# Arogenate dehydratase 3, chloroplastic (ADT3), Arabidopsis thaliana [Q9ZUY3]

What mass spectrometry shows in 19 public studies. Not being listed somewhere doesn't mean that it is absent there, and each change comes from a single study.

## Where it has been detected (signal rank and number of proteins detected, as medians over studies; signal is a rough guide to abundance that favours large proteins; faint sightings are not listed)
* rosette  #1800 of 4000 (2 studies, 1400 to 2200)
* seedling  #2400 of 6000 (6 studies, 1600 to 4000)
* leaf  #1900 of 3500 (2 studies, 1800 to 2100)
* whole plant  #2900 of 4900 (3 studies, 2600 to 3300)
* seed  #4200 of 7800 (1 study)
* root  #5000 of 7800 (2 studies, 4700 to 5400)

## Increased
* gun1-101 clpc1 double mutant (20 days) vs wild type (11 days), in seedlings of Arabidopsis thaliana Col-0: quantified only in gun1 clpc1 double (n=3)
* nitrogen starvation vs control with nitrogen, in atg8 nine-gene mutant, in Arabidopsis thaliana plants: 1.7-fold (n=4)

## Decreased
* imbibed (48 h) vs after-ripened seeds, monosomal fraction, in seeds of Arabidopsis thaliana accession Cvi-0: 2.5-fold (n=3)
* Cvi-0 vs Col-0, imbibed seeds, monosomal fraction, in seeds of Arabidopsis thaliana accession Cvi-0 vs seeds of Arabidopsis thaliana accession Col-0: 2.4-fold (n=3)
* carbon starvation vs control with carbon, in Arabidopsis thaliana Col-0 plants: 2.3-fold (n=4)
* carbon starvation vs control with carbon, in atg5 knockout, in Arabidopsis thaliana plants: 4-fold (n=4)
* carbon starvation vs control with carbon, in atg7 knockout, in Arabidopsis thaliana plants: 4.6-fold (n=4)
* carbon starvation vs control with carbon, in atg8 nine-gene mutant, in Arabidopsis thaliana plants: 33-fold (n=4)

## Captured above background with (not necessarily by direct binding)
* CASP1-TurboID vs cytosolic TurboID, in streptavidin pull-downs from roots of Arabidopsis thaliana seedlings fed biotin: quantified only in CASP1-TurboID (n=3)